== Homo sapiens SLC4A8 (Electroneutral sodium bicarbonate exchanger 1) ==

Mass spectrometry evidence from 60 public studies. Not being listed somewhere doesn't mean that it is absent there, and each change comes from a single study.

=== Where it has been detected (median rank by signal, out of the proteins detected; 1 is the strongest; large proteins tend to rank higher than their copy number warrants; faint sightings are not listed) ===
medulla oblongata: no. 530 of 2900 (1 study)
pluripotent stem cell-derived neurons: no. 1600 of 4100 (1 study)
iPSC-derived neuronal cells: no. 2300 of 7600 (1 study)
iPSC-derived neurons: no. 2100 of 6800 (4 studies, 1000 to 2700)
prefrontal cortex: no. 2500 of 8500 (1 study)
cerebellum: no. 1700 of 3800 (2 studies, 1200 to 2300)
brain organoids (Homo sapiens with Oropouche virus): no. 2200 of 5200 (1 study)
iPSC-derived cortical neurons: no. 2300 of 5500 (2 studies, 1000 to 3500)
iPSC-derived neural cells: no. 3100 of 8300 (1 study)
KCNR cells: no. 3300 of 8700 (1 study)
cerebral organoids: no. 2900 of 6800 (5 studies, 2600 to 3400)
cortical organoids: no. 2800 of 5400 (2 studies, 2200 to 3500)
induced neurons: no. 3500 of 7600 (3 studies, 3500 to 4000)
cerebral cortex: no. 3000 of 5500 (4 studies, 2300 to 3600)
hippocampal graft (Homo sapiens with Mus musculus): no. 3600 of 7600 (1 study)
iPSC-derived dopaminergic neurons: no. 3900 of 8800 (1 study)
white matter: no. 3600 of 6900 (1 study)
CA1 region of hippocampus: no. 3200 of 5300 (1 study)
iPSC-derived midbrain dopaminergic neurons: no. 3700 of 6800 (2 studies, 3400 to 4000)
hippocampus: no. 3200 of 5000 (2 studies, 3000 to 3500)
OCI-AML2 cells: no. 3000 of 4400 (1 study)
MAST109 cells: no. 4600 of 8700 (1 study)
Mast97 cells: no. 4800 of 8700 (1 study)
iPSC-derived macrophages: no. 5300 of 9100 (1 study)
glioma stem cells: no. 4900 of 7000 (1 study)
NB1 cells: no. 5600 of 8300 (2 studies, 4600 to 6600)

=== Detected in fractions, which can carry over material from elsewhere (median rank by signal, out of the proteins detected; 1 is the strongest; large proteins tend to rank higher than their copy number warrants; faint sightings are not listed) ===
BJAB cells, cell surface: no. 230 of 940 (1 study)
NBL-S cells, plasma membrane: no. 770 of 4800 (1 study)
neuroblastoma xenograft, plasma membrane: no. 1100 of 4400 (1 study)
Kelly cells, plasma membrane: no. 1000 of 3400 (1 study)
NB-EBC1 cells, plasma membrane: no. 1400 of 5000 (1 study)

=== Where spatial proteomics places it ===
plasma membrane: iNeurons

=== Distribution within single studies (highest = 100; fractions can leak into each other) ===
MOLT-13 cells 100, RPMI-8402 cells 76, MOLT-14 cells 74, LC4-1 cells 70, down to Kasumi-2 cells 10
fractions of neural stem cells: nucleus 100, whole 53, cytosol 33

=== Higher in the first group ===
cortical organoids (IDMA medium) vs undifferentiated iPSCs [10-week cortical organoids differentiated from human induced pluripotent stem cells vs human induced pluripotent stem cells (UCLiOO017-A-1 line)]: quantified only in IDMA organoid (n=3)
cortical organoids (BrainPhys medium) vs undifferentiated iPSCs [10-week cortical organoids differentiated from human induced pluripotent stem cells vs human induced pluripotent stem cells (UCLiOO017-A-1 line)]: quantified only in BrainPhys organoid (n=3)
14 days of differentiation (PBS) vs undifferentiated [human neural stem cells differentiated in culture for 14 days vs human neural stem cells in culture]: 3.3× (n=3)
induced hepatocytes vs iPSCs, both control [induced hepatocytes differentiated from human iPSCs in culture vs human induced pluripotent stem cells]: 2.4× (n=5)
Ngn2-induced neurons (18 days) vs hiPSCs [human hiPSC-derived Ngn2-induced neurons vs human hiPSCs]: 13× (n=2)
9 days of differentiation vs undifferentiated iPSCs [human iPSC-derived NGN2-induced glial-free excitatory neurons (igNeurons) differentiated from iPSCs]: quantified only in Day 9 (n=3)
day 40 neurons vs undifferentiated iPSCs [human iPSC-derived NGN2-induced glial-free excitatory neurons (igNeurons) differentiated from iPSCs]: quantified only in Day 40 (n=3)
day 7 of neuronal induction vs undifferentiated iPSCs [human iPSC-derived cells carrying doxycycline-inducible NGN2, cultured feeder-free]: quantified only in Day 7 neurons (n=3)
day 14 of neuronal induction vs undifferentiated iPSCs [human iPSC-derived cells carrying doxycycline-inducible NGN2, cultured feeder-free]: quantified only in Day 14 neurons (n=3)
day 3 of neuronal differentiation vs undifferentiated iPSCs [human KOLF2.1J iPSCs differentiated into neurons in culture]: 17× (n=5)
day 7 of neuronal differentiation vs undifferentiated iPSCs [human KOLF2.1J iPSCs differentiated into neurons in culture]: 61× (n=5)
day 10 of neuronal differentiation vs undifferentiated iPSCs [human KOLF2.1J iPSCs differentiated into neurons in culture]: 78× (n=5)
day 14 of neuronal differentiation vs undifferentiated iPSCs [human KOLF2.1J iPSCs differentiated into neurons in culture]: 100× (n=5); this study has 2 more such comparisons
day 15 of differentiation vs day 0, wild type [human LUHMES cells differentiated towards neurons in culture]: 2.4× (n=3)
differentiated vs undifferentiated, wild type [human SH-SY5Y neuroblastoma cells]: quantified only in Diff WT (n=3)
retinoic acid in 10% FBS for 6 days vs undifferentiated [human SH-SY5Y neuroblastoma cells]: 4.3× (n=3)
retinoic acid in 3% FBS for 6 days vs undifferentiated [human SH-SY5Y neuroblastoma cells]: 2.9× (n=3)

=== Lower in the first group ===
ferric ammonium citrate vs vehicle [human HEK-293 cells]: 3.3× (n=3)
serum starvation (0.01% FBS, 1 day) vs complete medium [proliferative early-passage human IMR90 lung fibroblasts]: quantified only in untreated (n=3)
day 1 vs day 0 of neuronal differentiation [H9 human embryonic stem cells differentiating into induced neurons by NGN2 induction]: 1.8× (n=2)
day 2 vs day 0 of neuronal differentiation [H9 human embryonic stem cells differentiating into induced neurons by NGN2 induction]: 1.7× (n=2)
day 4 vs day 0 of neuronal differentiation [H9 human embryonic stem cells differentiating into induced neurons by NGN2 induction]: 2.1× (n=2)
day 6 vs day 0 of neuronal differentiation [H9 human embryonic stem cells differentiating into induced neurons by NGN2 induction]: 1.9× (n=2); this study has 3 more such comparisons
compound T (48 h) vs DMSO [human NCI-H660 cells]: 1.7× (n=3)
differentiation for 10 days vs undifferentiated, wild type [human SH-SY5Y neuroblastoma cells]: 1.8× (n=3)
hypoxia vs normoxia, both at pH 7.4 [human SW1222 colorectal cancer cells]: 2.5× (n=3)

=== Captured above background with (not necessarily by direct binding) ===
SLC4A4 pull-down vs GFP alone [StrepTactin pull-downs from doxycycline-induced human HEK 293 cells overexpressing a Strep-HA-tagged bait]: quantified only in SLC4A4 (n=2)
biotinylated glycoproteins vs non-biotinylated background, parental cells [cell surface of human 293T cells]: quantified only in PAR surface (n=4)
endocytosed biotinylated capture vs control capture, hypoxia [streptavidin pull-downs from patient-derived glioblastoma culture U3047MG]: quantified only in Endocytosed hypoxia (n=3)

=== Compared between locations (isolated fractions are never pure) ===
nucleus vs whole cell input [human neural stem cells]: 1.8× higher (n=4)
nucleus vs cytosol [human neural stem cells]: 2.8× higher (n=4)

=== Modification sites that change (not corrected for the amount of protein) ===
S1050 phosphorylation (Q2Y0W8): 4 days vs 0 min of differentiation [human pluripotent stem cells differentiating into cerebral organoids]: 1.7× lower (n=4)
S1050 phosphorylation (Q2Y0W8): 8 days vs 0 min of differentiation [human pluripotent stem cells differentiating into cerebral organoids]: 1.5× higher (n=4)
S246 phosphorylation (Q2Y0W8): 4 days vs 0 min of differentiation [human pluripotent stem cells differentiating into cerebral organoids]: 1.4× higher (n=4)
S246 phosphorylation (Q2Y0W8): 8 days vs 0 min of differentiation [human pluripotent stem cells differentiating into cerebral organoids]: 1.7× higher (n=4)
S246 phosphorylation (Q2Y0W8): LB-100 (4 µM, 12 h) vs untreated [human SW-480 colorectal adenocarcinoma cells]: 2× lower (n=4)